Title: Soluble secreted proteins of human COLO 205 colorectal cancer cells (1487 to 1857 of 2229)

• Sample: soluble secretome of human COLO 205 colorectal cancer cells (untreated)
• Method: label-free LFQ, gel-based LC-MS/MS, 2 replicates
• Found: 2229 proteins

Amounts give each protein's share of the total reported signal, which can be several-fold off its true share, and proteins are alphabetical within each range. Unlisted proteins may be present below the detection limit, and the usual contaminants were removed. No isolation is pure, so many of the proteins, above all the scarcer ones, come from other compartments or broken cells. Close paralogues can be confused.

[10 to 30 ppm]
gene	name	annotated_in
AAMP	Angio-associated migratory cell protein	cell membrane and cytoplasm
AARSD1	Alanyl-tRNA editing protein Aarsd1	cytoplasm
ABCF1	ATP-binding cassette sub-family F member 1	cytoplasm and nucleus
ABCF2	ATP-binding cassette sub-family F member 2	
ABHD11	sn-1-specific diacylglycerol lipase ABHD11	mitochondrion
ABI1	Abl interactor 1	cytoplasm and nucleus
ACAA1	3-ketoacyl-CoA thiolase, peroxisomal	peroxisome
ACADVL	Very long-chain specific acyl-CoA dehydrogenase, mitochondrial	mitochondrion
ACAT1	Acetyl-CoA acetyltransferase, mitochondrial	mitochondrion
ACO2	Aconitate hydratase, mitochondrial	mitochondrion
ACSS1	Acetyl-coenzyme A synthetase 2-like, mitochondrial	mitochondrion
ADD3	Gamma-adducin	cytoplasm and cytoskeleton
ADGRG1	Adhesion G-protein coupled receptor G1	cell membrane and secreted
ADK	Adenosine kinase	nucleus and cytoplasm
AHCYL1	S-adenosylhomocysteine hydrolase-like protein 1	endoplasmic reticulum and cytoplasm
AIF1L	Allograft inflammatory factor 1-like	cytoplasm and cytoskeleton
AK3	GTP:AMP phosphotransferase AK3, mitochondrial	mitochondrion
AK6	Adenylate kinase isoenzyme 6	cytoplasm and nucleus
ALDH7A1	Alpha-aminoadipic semialdehyde dehydrogenase	cytoplasm and cytosol
ANKFY1	Rabankyrin-5	cytoplasm and endosome membrane
AP1M1	AP-1 complex subunit mu-1	Golgi and cytoplasmic vesicle
AP2M1	AP-2 complex subunit mu	cell membrane and membrane
AP3B1	AP-3 complex subunit beta-1	cytoplasmic vesicle and clathrin-coated vesicle membrane
AP3M1	AP-3 complex subunit mu-1	Golgi and cytoplasmic vesicle membrane
APMAP	Adipocyte plasma membrane-associated protein	membrane
ARHGDIB	Rho GDP-dissociation inhibitor 2	cytoplasm and cytosol
ARHGEF16	Rho guanine nucleotide exchange factor 16	cytoplasm
ARHGEF7/ARHGEF6	Rho guanine nucleotide exchange factor 7	cell junction and focal adhesion
ARMT1	Damage-control phosphatase ARMT1	
ARPC1A	Actin-related protein 2/3 complex subunit 1A	cytoplasm and cytoskeleton
ARRDC1	Arrestin domain-containing protein 1	cell membrane
ASF1A	Histone chaperone ASF1A	nucleus and chromosome
ATP6AP1	V-type proton ATPase subunit S1	endoplasmic reticulum and cytoplasmic vesicle
ATP6V1B2	V-type proton ATPase subunit B, brain isoform	apical cell membrane and melanosome
ATP6V1G1/ATP6V1G2	V-type proton ATPase subunit G 1	apical cell membrane
ATRN	Attractin	cell membrane and secreted
ATXN10	Ataxin-10	cytoplasm and perinuclear region
ATXN2L	Ataxin-2-like protein	membrane and cytoplasm
B3GNT2	N-acetyllactosaminide beta-1,3-N-acetylglucosaminyltransferase 2	Golgi
B3GNT3	N-acetyllactosaminide beta-1,3-N-acetylglucosaminyltransferase 3	Golgi
BLMH	Bleomycin hydrolase	cytoplasm and cytoplasmic granule
BRCC3	Lys-63-specific deubiquitinase BRCC36	nucleus and cytoplasm
BUD31	Protein BUD31 homolog	nucleus
BYSL	Bystin	cytoplasm and nucleus
C12orf57	Protein C10	cytoplasm
C1GALT1C1	C1GALT1-specific chaperone 1	membrane
C1RL	Complement C1r subcomponent-like protein	secreted
CA13	Carbonic anhydrase 13	
CANX/CLGN	Calnexin	endoplasmic reticulum and mitochondrion
CCAR1	Cell division cycle and apoptosis regulator protein 1	cytoplasm and perinuclear region
CCN3	CCN family member 3	secreted and cytoplasm
CCS	Copper chaperone for superoxide dismutase	cytoplasm
CD14	Monocyte differentiation antigen CD14	cell membrane and secreted
CDC5L	Cell division cycle 5-like protein	nucleus and cytoplasm
CDK2/CDK3/CDK15	Cyclin-dependent kinase 2	cytoplasm and cytoskeleton
CDK5	Cyclin-dependent kinase 5	cytoplasm and nucleus
CDK7/DCLK3	Cyclin-dependent kinase 7	nucleus and cytoplasm
CDV3	Protein CDV3 homolog	cytoplasm
CEMIP2	Cell surface hyaluronidase CEMIP2	cell membrane
CGN/CGNL1	Cingulin	cell junction and tight junction
CGREF1	Cell growth regulator with EF hand domain protein 1	secreted
CHMP1B	Charged multivesicular body protein 1b	cytoplasm and cytosol
CIAO1	Probable cytosolic iron-sulfur protein assembly protein CIAO1	cytoplasm
CIAO2A	Cytosolic iron-sulfur assembly component 2A	cytoplasm
CKAP5	Cytoskeleton-associated protein 5	cytoplasm and cytoskeleton
CLIC3	Chloride intracellular channel protein 3	nucleus and membrane
CMAS	N-acylneuraminate cytidylyltransferase	nucleus
CNN2	Calponin-2	
CNN3	Calponin-3	
CNOT1	CCR4-NOT transcription complex subunit 1	cytoplasm and p-body
CNOT9	CCR4-NOT transcription complex subunit 9	nucleus and cytoplasm
COPS7B	COP9 signalosome complex subunit 7b	cytoplasm and nucleus
COPZ1	Coatomer subunit zeta-1	cytoplasm and Golgi
COX5B	Cytochrome c oxidase subunit 5B, mitochondrial	mitochondrion
CPSF1	Cleavage and polyadenylation specificity factor subunit 1	nucleus and nucleoplasm
CPSF7	Cleavage and polyadenylation specificity factor subunit 7	nucleus and cytoplasm
CREG1	Protein CREG1	secreted
CRLF3	Cytokine receptor-like factor 3	cytoplasm
CSDE1	Cold shock domain-containing protein E1	cytoplasm and stress granule
CSNK1A1/CSNK1A1L	Casein kinase I isoform alpha	cytoplasm and cytoskeleton
CSNK2A2	Casein kinase II subunit alpha'	nucleus and cytoplasm
CSNK2B	Casein kinase II subunit beta	nucleus
CTBP2	C-terminal-binding protein 2	nucleus and synapse
CTNNBL1	Beta-catenin-like protein 1	nucleus and cytoplasm
CUTC	Copper homeostasis protein cutC homolog	cytoplasm and nucleus
CXCL16	C-X-C motif chemokine 16	cell membrane and secreted
CZIB	CXXC motif containing zinc binding protein	
DCAF7	DDB1- and CUL4-associated factor 7	cytoplasm and nucleus
DCTN3	Dynactin subunit 3	cytoplasm and cytoskeleton
DDX39A	ATP-dependent RNA helicase DDX39A	nucleus and cytoplasm
DDX3X/DDX3Y/DDX4	ATP-dependent RNA helicase DDX3X	cell membrane and nucleus
DDX51	ATP-dependent RNA helicase DDX51	nucleus and nucleolus
DERA	Deoxyribose-phosphate aldolase	cytoplasm and cytoplasmic granule
DLG1	Disks large homolog 1	cell membrane and basolateral cell membrane
DLG3	Disks large homolog 3	
DNAAF10	Dynein axonemal assembly factor 10	dynein axonemal particle
DNAJA2	DnaJ homolog subfamily A member 2	membrane
DNAJC10	DnaJ homolog subfamily C member 10	endoplasmic reticulum
DNAJC7	DnaJ homolog subfamily C member 7	cytoplasm and nucleus
DNM1L	Dynamin-1-like protein	cytoplasm and cytosol
DPCD	Protein DPCD	
DPP9	Dipeptidyl peptidase 9	cytoplasm and cytosol
DYNC1I2	Cytoplasmic dynein 1 intermediate chain 2	cytoplasm and cytoskeleton
ECPAS	Proteasome adapter and scaffold protein ECM29	endoplasmic reticulum and endosome
EIF1	Eukaryotic translation initiation factor 1	cytoplasm
EIF2AK2	Interferon-induced, double-stranded RNA-activated protein kinase	cytoplasm and nucleus
EIF4G2	Eukaryotic translation initiation factor 4 gamma 2	
ENDOD1	Endonuclease domain-containing 1 protein	secreted
ENTPD6	Ectonucleoside triphosphate diphosphohydrolase 6	Golgi and secreted
EPB41	Protein 4.1	cytoplasm and cytoskeleton
EPHA1	Ephrin type-A receptor 1	cell membrane
EPHB3/EPHA6	Ephrin type-B receptor 3	cell membrane and cell projection
EPHB6	Ephrin type-B receptor 6	membrane and secreted
EPS8	Epidermal growth factor receptor kinase substrate 8	cytoplasm and cell cortex
EPS8L3	Epidermal growth factor receptor kinase substrate 8-like protein 3	cytoplasm
ERAP2	Endoplasmic reticulum aminopeptidase 2	endoplasmic reticulum
ESRP1	Epithelial splicing regulatory protein 1	nucleus
EXOSC2	Exosome complex component RRP4	cytoplasm and nucleus
EXOSC5	Exosome complex component RRP46	nucleus and nucleolus
EXOSC8	Exosome complex component RRP43	cytoplasm and nucleus
EXOSC9	Exosome complex component RRP45	cytoplasm and nucleus
FAF1	FAS-associated factor 1	nucleus
FARSA	Phenylalanine--tRNA ligase alpha subunit	cytoplasm
FBXO22	F-box only protein 22	cytoplasm and nucleus
FKBP5	Peptidyl-prolyl cis-trans isomerase FKBP5	cytoplasm and nucleus
FLOT1	Flotillin-1	cell membrane and endosome
FNTA	Protein farnesyltransferase/geranylgeranyltransferase type-1 subunit alpha	
FTL	Ferritin light chain	cytoplasmic vesicle and autophagosome
FUCA2	Plasma alpha-L-fucosidase	secreted
GABARAP	Gamma-aminobutyric acid receptor-associated protein	cytoplasmic vesicle and autophagosome membrane
GALNT3	Polypeptide N-acetylgalactosaminyltransferase 3	Golgi
GASK1B	Golgi-associated kinase 1B	Golgi
GBE1	1,4-alpha-glucan-branching enzyme	
GBP2	Guanylate-binding protein 2	cytoplasmic vesicle membrane and Golgi
GEMIN5	Gem-associated protein 5	nucleus and nucleoplasm
GET3	ATPase GET3	cytoplasm and endoplasmic reticulum
GINS2	DNA replication complex GINS protein PSF2	nucleus and chromosome
GMDS	GDP-mannose 4,6 dehydratase	
GNAI1	Guanine nucleotide-binding protein G(i) subunit alpha-1	nucleus and cytoplasm
GNAS	Guanine nucleotide-binding protein G(s) subunit alpha isoforms short	cell membrane
GNL1	Guanine nucleotide-binding protein-like 1	
GRWD1	Glutamate-rich WD repeat-containing protein 1	nucleus and nucleolus
GTF2F1	General transcription factor IIF subunit 1	nucleus
GTF2F2	General transcription factor IIF subunit 2	nucleus
GUCA2A	Guanylin	secreted
GUK1	Guanylate kinase	photoreceptor inner segment and cytoplasm
GXYLT1	Glucoside xylosyltransferase 1	membrane
GYG1	Glycogenin-1	cytoplasm and nucleus
HDHD2	Haloacid dehalogenase-like hydrolase domain-containing protein 2	
HIKESHI	Protein Hikeshi	cytoplasm and cytosol
HNMT	Histamine N-methyltransferase	cytoplasm
HTATSF1	17S U2 SnRNP complex component HTATSF1	nucleus and chromosome
ICAM1	Intercellular adhesion molecule 1	membrane
IDH2	Isocitrate dehydrogenase [NADP], mitochondrial	mitochondrion
IGBP1	Immunoglobulin-binding protein 1	cytoplasm
IGSF9	Protein turtle homolog A	cell membrane and synapse
IL6ST	Interleukin-6 receptor subunit beta	cell membrane and secreted
ILKAP	Integrin-linked kinase-associated serine/threonine phosphatase 2C	cytoplasm
INPP1	Inositol polyphosphate 1-phosphatase	
IPO4	Importin-4	cytoplasm and nucleus
IRF3	Interferon regulatory factor 3	cytoplasm and nucleus
KDM1A	Lysine-specific histone demethylase 1A	nucleus and chromosome
KIFBP	KIF-binding protein	cytoplasm and cytoskeleton
LAMTOR1	Ragulator complex protein LAMTOR1	lysosome and late endosome membrane
LAMTOR2	Ragulator complex protein LAMTOR2	late endosome membrane and lysosome
LIF	Leukemia inhibitory factor	secreted
LIN7C/LIN7A/LIN7B	Protein lin-7 homolog C	cell membrane and basolateral cell membrane
LMO7	LIM domain only protein 7	
LOXL4	Lysyl oxidase homolog 4	secreted and extracellular space
LRP1	Prolow-density lipoprotein receptor-related protein 1	cell membrane and membrane
LRP8	Low-density lipoprotein receptor-related protein 8	cell membrane and secreted
LRPAP1	Alpha-2-macroglobulin receptor-associated protein	rough endoplasmic reticulum lumen and endoplasmic reticulum
LSM4	U6 snRNA-associated Sm-like protein LSm4	nucleus
LSM8	U6 snRNA-associated Sm-like protein LSm8	nucleus
LTBP1	Latent-transforming growth factor beta-binding protein 1	secreted and extracellular space
LTBP3	Latent-transforming growth factor beta-binding protein 3	secreted and extracellular space
LUC7L3	Luc7-like protein 3	nucleus
LYPLAL1	Lysophospholipase-like protein 1	cytoplasm and cytosol
MAN1B1	Endoplasmic reticulum mannosyl-oligosaccharide 1,2-alpha-mannosidase	endoplasmic reticulum
MAN2B1	Lysosomal alpha-mannosidase	lysosome
MAPK14	Mitogen-activated protein kinase 14	cytoplasm and nucleus
MATN3	Matrilin-3	secreted
METTL5	rRNA N(6)-adenosine-methyltransferase METTL5	nucleus and presynapse
MGAT4B	Alpha-1,3-mannosyl-glycoprotein 4-beta-N-acetylglucosaminyltransferase B	Golgi
MOV10	Helicase MOV-10	cytoplasm and p-body
MPI	Mannose-6-phosphate isomerase	cytoplasm
MPST	3-mercaptopyruvate sulfurtransferase	cytoplasm and mitochondrion
MRE11	Double-strand break repair protein MRE11	nucleus and chromosome
MRRF	Ribosome-recycling factor, mitochondrial	mitochondrion
MSH2	DNA mismatch repair protein Msh2	nucleus and chromosome
MTA2	Metastasis-associated protein MTA2	nucleus
MTDH	Protein LYRIC	endoplasmic reticulum and nucleus
MVB12A	Multivesicular body subunit 12A	cytoplasm and nucleus
MVD	Diphosphomevalonate decarboxylase	cytoplasm
MYBBP1A	Myb-binding protein 1A	cytoplasm and nucleus
NAA20	N-alpha-acetyltransferase 20	cytoplasm and nucleus
NAGA	Alpha-N-acetylgalactosaminidase	lysosome
NAXD	ATP-dependent (S)-NAD(P)H-hydrate dehydratase	mitochondrion
NCR3LG1	Natural cytotoxicity triggering receptor 3 ligand 1	cell membrane
NDRG2	Protein NDRG2	cytoplasm and perinuclear region
NDRG3	Protein NDRG3	
NECTIN3	Nectin-3	cell membrane and postsynaptic cell membrane
NELFB	Negative elongation factor B	nucleus
NHLRC2	NHL repeat-containing protein 2	cytoplasm and cytosol
NIP7	60S ribosome subunit biogenesis protein NIP7 homolog	nucleus and nucleolus
NLE1	Notchless protein homolog 1	nucleus and nucleolus
NOMO1	BOS complex subunit NOMO1	endoplasmic reticulum
NOP56	Nucleolar protein 56	nucleus and nucleolus
NOTCH1	Neurogenic locus notch homolog protein 1	cell membrane and late endosome membrane
NOTCH2/NOTCH2NLA	Neurogenic locus notch homolog protein 2	cell membrane and nucleus
NPEPL1	Probable aminopeptidase NPEPL1	
NPLOC4	Nuclear protein localization protein 4 homolog	cytoplasm and cytosol
NRDC	Nardilysin	mitochondrion and cell projection
NSF	Vesicle-fusing ATPase	cytoplasm
NT5C2	Cytosolic purine 5'-nucleotidase	cytoplasm and cytosol
NUCB2	Nucleobindin-2	Golgi and membrane
NUDT14	Uridine diphosphate glucose pyrophosphatase NUDT14	cytoplasm
NUDT19	Acyl-coenzyme A diphosphatase NUDT19	peroxisome
NUDT3	Diphosphoinositol polyphosphate phosphohydrolase 1	cytoplasm and nucleus
NUDT4	Diphosphoinositol polyphosphate phosphohydrolase 2	cytoplasm
OGA	Protein O-GlcNAcase	nucleus and cytoplasm
OSTF1	Osteoclast-stimulating factor 1	cytoplasm
OXCT1	Succinyl-CoA:3-ketoacid coenzyme A transferase 1, mitochondrial	mitochondrion
PAAF1	Proteasomal ATPase-associated factor 1	
PAPSS1	Bifunctional 3'-phosphoadenosine 5'-phosphosulfate synthase 1	
PCDHAC2	Protocadherin alpha-C2	cell membrane
PCID2	PCI domain-containing protein 2	cytoplasm and nucleus
PCYT2	Ethanolamine-phosphate cytidylyltransferase	
PDE6D	Retinal rod rhodopsin-sensitive cGMP 3',5'-cyclic phosphodiesterase subunit delta	cytoplasm and cytosol
PDZD11	PDZ domain-containing protein 11	secreted and cytoplasm
PFDN4	Prefoldin subunit 4	nucleus and cytoplasm
PGAM5	Serine/threonine-protein phosphatase PGAM5, mitochondrial	mitochondrion
PGRMC1	Membrane-associated progesterone receptor component 1	microsome membrane and smooth endoplasmic reticulum membrane
PICALM/SNAP91	Phosphatidylinositol-binding clathrin assembly protein	cell membrane and membrane
PIN1/PIN1P1	Peptidyl-prolyl cis-trans isomerase NIMA-interacting 1	nucleus and cytoplasm
PITRM1	Presequence protease, mitochondrial	mitochondrion
PKP3	Plakophilin-3	nucleus and cell junction
PLA2R1	Secretory phospholipase A2 receptor	cell membrane and secreted
PLAA	Phospholipase A-2-activating protein	nucleus and cytoplasm
PLAU	Urokinase-type plasminogen activator	secreted
PLSCR3	Phospholipid scramblase 3	mitochondrion and nucleus
POLD1	DNA polymerase delta catalytic subunit	nucleus
PPIE	Peptidyl-prolyl cis-trans isomerase E	nucleus
PPL	Periplakin	cell junction and desmosome
PPM1A	Protein phosphatase 1A	nucleus and cytoplasm
PPP1R8	Nuclear inhibitor of protein phosphatase 1	nucleus and cytoplasm
PPP2R5D	Serine/threonine-protein phosphatase 2A 56 kDa regulatory subunit delta isoform	cytoplasm and nucleus
PPWD1	Peptidylprolyl isomerase domain and WD repeat-containing protein 1	nucleus
PRKACA/PRKACB	cAMP-dependent protein kinase catalytic subunit alpha	cytoplasm and cell membrane
PRKAR2A/PRKAR2B	cAMP-dependent protein kinase type II-alpha regulatory subunit	cytoplasm and cell membrane
PRPF4	U4/U6 small nuclear ribonucleoprotein Prp4	nucleus
PRRC2C	Protein PRRC2C	cytoplasm and stress granule
PSIP1	PC4 and SFRS1-interacting protein	nucleus
PSMC3	26S proteasome regulatory subunit 6A	cytoplasm and nucleus
PTK2	Focal adhesion kinase 1	cell junction and focal adhesion
QTRT1	Queuine tRNA-ribosyltransferase catalytic subunit 1	cytoplasm and mitochondrion
RAB27B/RAB27A	Ras-related protein Rab-27B	membrane and late endosome
RAB8A	Ras-related protein Rab-8A	cell membrane and Golgi
RAD21/RAD21L1	Double-strand-break repair protein rad21 homolog	nucleus and chromosome
RALB	Ras-related protein Ral-B	cell membrane and midbody
RALY	RNA-binding protein Raly	nucleus
RANBP2/RGPD5/RGPD8/…	E3 SUMO-protein ligase RanBP2	nucleus and nuclear pore complex
RANBP3	Ran-binding protein 3	cytoplasm and nucleus
RMDN1	Regulator of microtubule dynamics protein 1	cytoplasm and cytoskeleton
RNMT	mRNA cap guanine-N(7) methyltransferase	nucleus
RP2	Protein XRP2	cell membrane and cell projection
RPL18	Large ribosomal subunit protein eL18	cytoplasm and cytosol
RPL22	Large ribosomal subunit protein eL22	cytoplasm
RPL24	Large ribosomal subunit protein eL24	cytoplasm
RPL35A	Large ribosomal subunit protein eL33	cytoplasm
RPS13	Small ribosomal subunit protein uS15	cytoplasm and nucleus
RPS6	Small ribosomal subunit protein eS6	cytoplasm and nucleus
RPUSD2	Pseudouridylate synthase RPUSD2	
S100A4	Protein S100-A4	secreted and nucleus
SCLY	Selenocysteine lyase	cytoplasm and cytosol
SCRN1	Secernin-1	cytoplasm
SDHB	Succinate dehydrogenase [ubiquinone] iron-sulfur subunit, mitochondrial	mitochondrion
SEC24A	Protein transport protein Sec24A	cytoplasmic vesicle and copii-coated vesicle membrane
SEPTIN10	Septin-10	cytoplasm and cytoskeleton
SEPTIN8	Septin-8	cytoplasm and cytoskeleton
SERPINB8	Serpin B8	cytoplasm
SERPINI1	Neuroserpin	secreted and cytoplasmic vesicle
SGSH	N-sulphoglucosamine sulphohydrolase	lysosome
SHPK	Sedoheptulokinase	cytoplasm
SKIC8	Superkiller complex protein 8	nucleus and cytoplasm
SLK	STE20-like serine/threonine-protein kinase	cytoplasm
SMARCA5	SWI/SNF-related matrix-associated actin-dependent regulator of chromatin subfamily A member 5	nucleus and chromosome
SMC4	Structural maintenance of chromosomes protein 4	nucleus and cytoplasm
SMYD5	Protein-lysine N-trimethyltransferase SMYD5	cytoplasm
SNRNP40	U5 small nuclear ribonucleoprotein 40 kDa protein	nucleus
SNRPB2	U2 small nuclear ribonucleoprotein B''	nucleus
SNX1	Sorting nexin-1	endosome membrane and Golgi
SNX6	Sorting nexin-6	early endosome and early endosome membrane
SORT1	Sortilin	Golgi and endosome membrane
SOSTDC1	Sclerostin domain-containing protein 1	secreted
SPAG9/MAPK8IP3	C-Jun-amino-terminal kinase-interacting protein 4	cytoplasm and perinuclear region
SPP1	Osteopontin	secreted
SPRING1	SREBP regulating gene protein	Golgi
SPRYD4	SPRY domain-containing protein 4	
SQSTM1	Sequestosome-1	cytoplasmic vesicle and autophagosome
SRA1	Steroid receptor RNA activator 1	nucleus and cytoplasm
SRSF10/SRSF12	Serine/arginine-rich splicing factor 10	nucleus and cytoplasm
SRSF2	Serine/arginine-rich splicing factor 2	nucleus and nucleoplasm
SSU72	RNA polymerase II subunit A C-terminal domain phosphatase SSU72	nucleus and cytoplasm
ST3GAL4	CMP-N-acetylneuraminate-beta-galactosamide-alpha-2,3-sialyltransferase 4	Golgi and secreted
STAMBP	STAM-binding protein	nucleus and membrane
STK26	Serine/threonine-protein kinase 26	cytoplasm and Golgi
STRBP	Spermatid perinuclear RNA-binding protein	cytoplasm
SUCLG2	Succinate--CoA ligase [GDP-forming] subunit beta, mitochondrial	mitochondrion
SULT2B1	Sulfotransferase 2B1	cytoplasm and cytosol
SWAP70	Switch-associated protein 70	cytoplasm and cell membrane
SYNGR2	Synaptogyrin-2	cytoplasmic vesicle membrane and cytoplasmic vesicle
TARDBP	TAR DNA-binding protein 43	nucleus and cytoplasm
TARS3	Threonine--tRNA ligase 2, cytoplasmic	cytoplasm and nucleus
TCOF1	Treacle protein	nucleus and nucleolus
TGFB2	Transforming growth factor beta-2 proprotein	secreted and extracellular space
TGOLN2	Trans-Golgi network integral membrane protein 2	cell membrane and Golgi
THRAP3	Thyroid hormone receptor-associated protein 3	nucleus and nucleoplasm
THSD4	Thrombospondin type-1 domain-containing protein 4	secreted and extracellular space
THYN1	Thymocyte nuclear protein 1	nucleus
TIMP4	Metalloproteinase inhibitor 4	secreted
TM9SF2	Transmembrane 9 superfamily member 2	endosome membrane and Golgi
TNKS1BP1	182 kDa tankyrase-1-binding protein	nucleus and cytoplasm
TOM1L1	TOM1-like protein 1	Golgi and endosome membrane
TOMM70	Mitochondrial import receptor subunit TOM70	mitochondrion
TP53BP1	TP53-binding protein 1	nucleus and chromosome
TRMT6	tRNA (adenine(58)-N(1))-methyltransferase non-catalytic subunit TRM6	nucleus
TRNT1	CCA tRNA nucleotidyltransferase 1, mitochondrial	mitochondrion and cytoplasm
TTC9C	Tetratricopeptide repeat protein 9C	
TTYH3	Protein tweety homolog 3	cell membrane
TUBB8	Tubulin beta-8 chain	cytoplasm and cytoskeleton
TXLNA	Alpha-taxilin	
U2SURP	U2 snRNP-associated SURP motif-containing protein	nucleus
UAP1	UDP-N-acetylhexosamine pyrophosphorylase	cytoplasm and cytosol
UBE3A	Ubiquitin-protein ligase E3A	cytoplasm and nucleus
UBQLN1	Ubiquilin-1	cytoplasm and nucleus
UBXN1	UBX domain-containing protein 1	cytoplasm
ULBP3/ULBP1	UL16-binding protein 3	cell membrane
UNC45A	Protein unc-45 homolog A	cytoplasm and perinuclear region
USP10	Ubiquitin carboxyl-terminal hydrolase 10	cytoplasm and nucleus
UTRN	Utrophin	postsynaptic cell membrane and cytoplasm
WDR55	WD repeat-containing protein 55	nucleus and nucleolus
WDR77	Methylosome protein WDR77	nucleus and cytoplasm
WDR82	WD repeat-containing protein 82	nucleus and chromosome
XPO5	Exportin-5	nucleus and cytoplasm
XPO7	Exportin-7	cytoplasm and nucleus
XPOT	Exportin-T	nucleus and cytoplasm
XRCC1	DNA repair protein XRCC1	nucleus and chromosome
XRCC4	DNA repair protein XRCC4	nucleus and chromosome
XYLT2	Xylosyltransferase 2	Golgi and secreted
ZFR	Zinc finger RNA-binding protein	nucleus and cytoplasm
ZG16B	Pancreatic adenocarcinoma up-regulated factor	secreted and cytoplasm
ZPR1	Zinc finger protein ZPR1	nucleus and nucleolus
ZYX	Zyxin	cytoplasm and cytoskeleton

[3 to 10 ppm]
symbol	description	annotated_in
AGFG1/AGFG2	Arf-GAP domain and FG repeat-containing protein 1	nucleus and cytoplasmic vesicle
ASMTL	Probable bifunctional dTTP/UTP pyrophosphatase/methyltransferase protein	
ATP6V1C1	V-type proton ATPase subunit C 1	cytoplasmic vesicle and secretory vesicle
DCTN1	Dynactin subunit 1	cytoplasm and cytoskeleton
FAM98B	Protein FAM98B	nucleus and cytoplasm
FBP2	Fructose-1,6-bisphosphatase isozyme 2	cell junction and cytoplasm
GIPC1	PDZ domain-containing protein GIPC1	cytoplasm and membrane
HDDC2	5'-deoxynucleotidase HDDC2	
LSM12	Protein LSM12	cytoplasm
MACF1	Microtubule-actin cross-linking factor 1, isoforms 1/2/3/4/5	cytoplasm and cytoskeleton
NT5C3B	7-methylguanosine phosphate-specific 5'-nucleotidase	cytoplasm
PTRHD1	Putative peptidyl-tRNA hydrolase PTRHD1	
RPL6	Large ribosomal subunit protein eL6	cytoplasm and cytosol
STX12	Syntaxin-12	endosome membrane and Golgi
SULT1A1	Sulfotransferase 1A1	cytoplasm
TRMT1	tRNA (guanine(26)-N(2))-dimethyltransferase	mitochondrion and nucleus
UTP25	U3 small nucleolar RNA-associated protein 25 homolog	nucleus and nucleolus